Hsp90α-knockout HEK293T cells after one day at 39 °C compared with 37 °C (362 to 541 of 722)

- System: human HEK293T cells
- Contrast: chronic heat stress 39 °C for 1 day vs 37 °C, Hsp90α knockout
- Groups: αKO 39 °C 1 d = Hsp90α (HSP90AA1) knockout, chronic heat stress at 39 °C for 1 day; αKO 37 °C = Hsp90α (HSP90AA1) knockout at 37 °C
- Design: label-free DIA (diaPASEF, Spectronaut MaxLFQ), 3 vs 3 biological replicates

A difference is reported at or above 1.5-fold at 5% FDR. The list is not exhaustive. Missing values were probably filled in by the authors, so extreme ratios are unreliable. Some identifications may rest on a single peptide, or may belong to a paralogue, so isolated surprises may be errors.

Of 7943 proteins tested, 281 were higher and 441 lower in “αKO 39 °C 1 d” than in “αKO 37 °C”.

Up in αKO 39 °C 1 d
FUNDC2 (FUN14 domain-containing protein 2): 1.6x, 3/3 agree; CCDC91 (Coiled-coil domain-containing protein 91): 1.6x, 3/3 agree; MAP1LC3B2/MAP1LC3B (Microtubule-associated protein 1 light chain 3 beta 2): 1.6x, 3/3 agree; NFATC3 (Nuclear factor of activated T-cells, cytoplasmic 3): 1.6x, 3/3 agree; RHOT1 (Mitochondrial Rho GTPase 1): 1.6x, 3/3 agree; NEBL (Nebulette): 1.6x, 3/3 agree; METTL17 (Ribosome assembly protein METTL17, mitochondrial): 1.6x, 3/3 agree; HINT3 (Adenosine 5'-monophosphoramidase HINT3): 1.6x, 3/3 agree; HOXA13 (Homeobox protein Hox-A13): 1.6x, 3/3 agree.
MFF (Mitochondrial fission factor): 1.6x, 3/3 agree; ZNF740 (Zinc finger protein 740): 1.6x, 3/3 agree; ZSCAN31 (Zinc finger and SCAN domain-containing protein 31): 1.6x, 3/3 agree; ZFTRAF1 (Zinc finger TRAF-type-containing protein 1): 1.6x, 3/3 agree; FAM169A (Soluble lamin-associated protein of 75 kDa): 1.6x, 3/3 agree; HNRNPH3 (Heterogeneous nuclear ribonucleoprotein H3): 1.6x, 3/3 agree; ALDOC (Fructose-bisphosphate aldolase C): 1.6x, 3/3 agree; CDCA2 (Cell division cycle-associated protein 2): 1.6x, 3/3 agree; RECK (Reversion-inducing cysteine-rich protein with Kazal motifs): 1.6x, 3/3 agree.
RB1 (Retinoblastoma-associated protein): 1.6x, 3/3 agree; RTN1 (Reticulon-1): 1.6x, 3/3 agree; FGF2 (Fibroblast growth factor 2): 1.6x, 3/3 agree; CBX8 (Chromobox protein homolog 8): 1.6x, 3/3 agree; ATF2 (Cyclic AMP-dependent transcription factor ATF-2): 1.6x, 3/3 agree; CBX5 (Chromobox protein homolog 5): 1.6x, 3/3 agree; PRKAR1A (cAMP-dependent protein kinase type I-alpha regulatory subunit): 1.6x, 3/3 agree; TES (Testin): 1.6x, 3/3 agree; FLRT3 (Leucine-rich repeat transmembrane protein FLRT3): 1.6x, 3/3 agree.
PIMREG (Protein PIMREG): 1.6x, 3/3 agree; XPNPEP3 (Xaa-Pro aminopeptidase 3): 1.6x, 3/3 agree; CHD2 (Chromodomain-helicase-DNA-binding protein 2): 1.6x, 3/3 agree; MTX3 (Metaxin-3): 1.6x, 3/3 agree; SNRNP48 (U11/U12 small nuclear ribonucleoprotein 48 kDa protein): 1.6x, 3/3 agree; SUN1 (SUN domain-containing protein 1): 1.6x, 3/3 agree; MACROH2A2 (Core histone macro-H2A.2): 1.6x, 3/3 agree; LARP6 (La-related protein 6): 1.6x, 3/3 agree; CCDC90B (Coiled-coil domain-containing protein 90B, mitochondrial): 1.6x, 3/3 agree.
SELENOT (Thioredoxin reductase-like selenoprotein T): 1.6x, 3/3 agree; ENO2 (Gamma-enolase): 1.6x, 3/3 agree; ENSEMBL:ENSBTAP00000034412 (taurus) similar to C4b-binding protein alpha chain): 1.6x, 3/3 agree; HMGA1 (High mobility group protein HMG-I/HMG-Y): 1.6x, 3/3 agree; RRM2B (Ribonucleoside-diphosphate reductase subunit M2 B): 1.6x, 3/3 agree; SLC25A42 (Mitochondrial coenzyme A transporter SLC25A42): 1.6x, 3/3 agree; PHF10 (PHD finger protein 10): 1.6x, 3/3 agree; GEMIN8 (Gem-associated protein 8): 1.6x, 3/3 agree; BAG3 (BAG family molecular chaperone regulator 3): 1.6x, 3/3 agree.
NCAM1 (Neural cell adhesion molecule 1): 1.6x, 3/3 agree; RAB4B (Ras-related protein Rab-4B): 1.6x, 3/3 agree; H2AC21 (Histone H2A type 2-B): 1.6x, 3/3 agree; HSPA13 (Heat shock 70 kDa protein 13): 1.6x, 3/3 agree; KIF11 (Kinesin-like protein KIF11): 1.6x, 3/3 agree; EML2 (Echinoderm microtubule-associated protein-like 2): 1.6x, 3/3 agree; PHPT1 (14 kDa phosphohistidine phosphatase): 1.6x, 3/3 agree; GPATCH1 (G patch domain-containing protein 1): 1.6x, 3/3 agree; SLC27A3 (Long-chain fatty acid transport protein 3): 1.6x, 3/3 agree.
SPATS2L (SPATS2-like protein): 1.6x, 3/3 agree; LMNA (Prelamin-A/C): 1.6x, 3/3 agree; ZMYND11 (Zinc finger MYND domain-containing protein 11): 1.6x, 3/3 agree; ZFP62 (Zinc finger protein 62 homolog): 1.6x, 3/3 agree; ATN1 (Atrophin-1): 1.5x, 3/3 agree; LRIF1 (Ligand-dependent nuclear receptor-interacting factor 1): 1.5x, 3/3 agree; TMEM35B (Transmembrane protein 35B): 1.5x, 3/3 agree; HOXC10 (Homeobox protein Hox-C10): 1.5x, 3/3 agree; STX6 (Syntaxin-6): 1.5x, 3/3 agree.
SELENOM (Selenoprotein M): 1.5x, 3/3 agree; CNPY3 (Protein canopy homolog 3): 1.5x, 3/3 agree; NIPSNAP3A (Protein NipSnap homolog 3A): 1.5x, 3/3 agree; FAM241B (Protein FAM241B): 1.5x, 3/3 agree; KLHL8 (Kelch-like protein 8): 1.5x, 3/3 agree; CISD2 (CDGSH iron-sulfur domain-containing protein 2): 1.5x, 3/3 agree; PHC3 (Polyhomeotic-like protein 3): 1.5x, 3/3 agree; CENPL (Centromere protein L): 1.5x, 3/3 agree; CENPE (Centromere-associated protein E): 1.5x, 3/3 agree.
CNPY4 (Protein canopy homolog 4): 1.5x, 3/3 agree; SDF2 (Stromal cell-derived factor 2): 1.5x, 3/3 agree; ZNF22 (Zinc finger protein 22): 1.5x, 3/3 agree; PRPF38B (Pre-mRNA-splicing factor 38B): 1.5x, 3/3 agree; ALG9 (Alpha-1,2-mannosyltransferase ALG9): 1.5x, 3/3 agree; GTF2B (Transcription initiation factor IIB): 1.5x, 3/3 agree; RNF4 (E3 ubiquitin-protein ligase RNF4): 1.5x, 3/3 agree; KDM5C (Lysine-specific demethylase 5C): 1.5x, 3/3 agree; KLF12 (Krueppel-like factor 12): 1.5x, 3/3 agree.
DIABLO (Diablo IAP-binding mitochondrial protein): 1.5x, 3/3 agree; CENPT (Centromere protein T): 1.5x, 3/3 agree; KDM4B (Lysine-specific demethylase 4B): 1.5x, 3/3 agree; TIMM10 (Mitochondrial import inner membrane translocase subunit Tim10): 1.5x, 3/3 agree; CHCHD2 (Coiled-coil-helix-coiled-coil-helix domain-containing protein 2): 1.5x, 3/3 agree; DBT (Lipoamide acyltransferase component of branched-chain alpha-keto acid dehydrogenase complex, mitochondrial): 1.5x, 3/3 agree; CPS1 (Carbamoyl-phosphate synthase [ammonia], mitochondrial): 1.5x, 3/3 agree; KANSL2 (KAT8 regulatory NSL complex subunit 2): 1.5x, 3/3 agree; DERPC (Decreased expression in renal and prostate cancer protein): 1.5x, 3/3 agree.

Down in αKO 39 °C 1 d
MRM1 (rRNA methyltransferase 1, mitochondrial): 1.8x, 3/3 agree; LRATD2 (Protein LRATD2): 1.8x, 3/3 agree; TRAPPC6A (Trafficking protein particle complex subunit 6A): 1.8x, 3/3 agree; LRRC14 (Leucine-rich repeat-containing protein 14): 1.8x, 3/3 agree; UBTD1 (Ubiquitin domain-containing protein 1): 1.8x, 3/3 agree; UCK2 (Uridine-cytidine kinase 2): 1.8x, 3/3 agree; RPP25L (Ribonuclease P protein subunit p25-like protein): 1.8x, 3/3 agree; SKA1 (SKA complex subunit 1): 1.8x, 3/3 agree; CUL7 (Cullin-7): 1.8x, 3/3 agree; DUSP9 (Dual specificity protein phosphatase 9): 1.8x, 3/3 agree; MMACHC (Cyanocobalamin reductase / alkylcobalamin dealkylase): 1.8x, 3/3 agree; ANKRD49 (Ankyrin repeat domain-containing protein 49): 1.8x, 3/3 agree; CLPTM1 (Putative lipid scramblase CLPTM1): 1.8x, 3/3 agree; TRO (Trophinin): 1.8x, 3/3 agree; CDK18 (Cyclin-dependent kinase 18): 1.8x, 3/3 agree; ITFG2 (KICSTOR complex protein ITFG2): 1.8x, 3/3 agree; XRCC3 (DNA repair protein XRCC3): 1.8x, 3/3 agree; ZNF195 (Zinc finger protein 195): 1.8x, 3/3 agree; KLHDC4 (Kelch domain-containing protein 4): 1.8x, 3/3 agree; EEF1AKMT4 (EEF1A lysine methyltransferase 4): 1.8x, 3/3 agree; HMCES (Abasic site processing protein HMCES): 1.8x, 3/3 agree; LARP1B (La-related protein 1B): 1.8x, 3/3 agree; CD109 (CD109 antigen): 1.8x, 3/3 agree; TUSC2 (Tumor suppressor candidate 2): 1.8x, 3/3 agree; CDPF1 (Cysteine-rich DPF motif domain-containing protein 1): 1.8x, 3/3 agree; IFT122 (Intraflagellar transport protein 122 homolog): 1.8x, 3/3 agree; SLC38A1 (Sodium-coupled neutral amino acid symporter 1): 1.8x, 3/3 agree; DENND4B (DENN domain-containing protein 4B): 1.8x, 3/3 agree.
CDC34 (Ubiquitin-conjugating enzyme E2 R1): 1.8x, 3/3 agree; SNTA1 (Alpha-1-syntrophin): 1.8x, 3/3 agree; FIGNL1 (Fidgetin-like protein 1): 1.8x, 3/3 agree; TBRG4 (FAST kinase domain-containing protein 4): 1.8x, 3/3 agree; FSAF1 (40S small subunit processome assembly factor 1): 1.8x, 3/3 agree; POLE (DNA polymerase epsilon catalytic subunit A): 1.8x, 3/3 agree; MTBP (Mdm2-binding protein): 1.8x, 3/3 agree; FASTKD1 (FAST kinase domain-containing protein 1, mitochondrial): 1.8x, 3/3 agree; AXIN1 (Axin-1): 1.8x, 3/3 agree; IFRD2 (Interferon-related developmental regulator 2): 1.8x, 3/3 agree; FKBPL (FK506-binding protein-like): 1.8x, 3/3 agree; NHERF2 (Na(+)/H(+) exchange regulatory cofactor NHE-RF2): 1.7x, 3/3 agree; INTS3 (Integrator complex subunit 3): 1.7x, 3/3 agree; URM1 (Ubiquitin-related modifier 1): 1.7x, 3/3 agree; PDCD2L (Programmed cell death protein 2-like): 1.7x, 3/3 agree; NUBPL (Iron-sulfur cluster transfer protein NUBPL): 1.7x, 3/3 agree; MMADHC (Cobalamin trafficking protein CblD): 1.7x, 3/3 agree; RHOB (Rho-related GTP-binding protein RhoB): 1.7x, 3/3 agree; SLC1A5 (Neutral amino acid transporter B(0)): 1.7x, 3/3 agree; TRIM65 (E3 ubiquitin-protein ligase TRIM65): 1.7x, 3/3 agree; TP53 (Cellular tumor antigen p53): 1.7x, 3/3 agree; MTRR (Methionine synthase reductase): 1.7x, 3/3 agree; ATXN7L3B (Ataxin-7-like protein 3B): 1.7x, 3/3 agree; ZNF511 (Zinc finger protein 511): 1.7x, 3/3 agree; FAAP100 (Fanconi anemia core complex-associated protein 100): 1.7x, 3/3 agree; FHIP1B (FHF complex subunit HOOK-interacting protein 1B): 1.7x, 3/3 agree; DCAKD (Dephospho-CoA kinase domain-containing protein): 1.7x, 3/3 agree; CLUH (Clustered mitochondria protein homolog): 1.7x, 3/3 agree.
MTO1 (5-taurinomethyluridine-[tRNA] synthase subunit MTO1, mitochondrial): 1.7x, 3/3 agree; NEK4 (Serine/threonine-protein kinase Nek4): 1.7x, 3/3 agree; OBSL1 (Obscurin-like protein 1): 1.7x, 3/3 agree; ACTR8 (Actin-related protein 8): 1.7x, 3/3 agree; BUD23 (18S rRNA (guanine-N(7))-methyltransferase): 1.7x, 3/3 agree; FBRSL1 (Fibrosin-1-like protein): 1.7x, 3/3 agree; COX7A2L (Cytochrome c oxidase subunit 7A2-like, mitochondrial): 1.7x, 3/3 agree; HPS6 (BLOC-2 complex member HPS6): 1.7x, 3/3 agree; RETSAT (All-trans-retinol 13,14-reductase): 1.7x, 3/3 agree; TRUB1 (Pseudouridylate synthase TRUB1): 1.7x, 3/3 agree; HGH1 (Protein HGH1 homolog): 1.7x, 3/3 agree; BRIP1 (Fanconi anemia group J protein): 1.7x, 3/3 agree; LIMD2 (LIM domain-containing protein 2): 1.7x, 3/3 agree; BNIP2/ATCAY (BCL2/adenovirus E1B 19 kDa protein-interacting protein 2): 1.7x, 3/3 agree; IFT140 (Intraflagellar transport protein 140 homolog): 1.7x, 3/3 agree; PAPOLG (Poly(A) polymerase gamma): 1.7x, 3/3 agree; DESI2 (Deubiquitinase DESI2): 1.7x, 3/3 agree; DUS3L (tRNA-dihydrouridine(47) synthase [NAD(P)(+)]-like): 1.7x, 3/3 agree; WDR73 (Integrator complex assembly factor WDR73): 1.7x, 3/3 agree; FKBP1B (Peptidyl-prolyl cis-trans isomerase FKBP1B): 1.7x, 3/3 agree; FBXL19 (F-box/LRR-repeat protein 19): 1.7x, 3/3 agree; CDC123 (Translation initiation factor eIF2 assembly protein): 1.7x, 3/3 agree; ZNG1B (Zinc-regulated GTPase metalloprotein activator 1B): 1.7x, 3/3 agree; NEK3 (Serine/threonine-protein kinase Nek3): 1.7x, 3/3 agree; FKBP10 (Peptidyl-prolyl cis-trans isomerase FKBP10): 1.7x, 3/3 agree; BCAR1 (Breast cancer anti-estrogen resistance protein 1): 1.7x, 3/3 agree; CTSV (Cathepsin L2): 1.7x, 3/3 agree; MIEF1 (Mitochondrial ribosome and complex I assembly factor AltMIEF1): 1.7x, 3/3 agree.
NRDC (Nardilysin): 1.7x, 3/3 agree; RASAL1 (RasGAP-activating-like protein 1): 1.7x, 3/3 agree; OR5AC2 (Olfactory receptor 5AC2): 1.7x, 3/3 agree; CKS1B (Cyclin-dependent kinases regulatory subunit 1): 1.7x, 3/3 agree; SLC7A1 (High affinity cationic amino acid transporter 1): 1.7x, 3/3 agree; TIMM8B (Mitochondrial import inner membrane translocase subunit Tim8 B): 1.7x, 3/3 agree.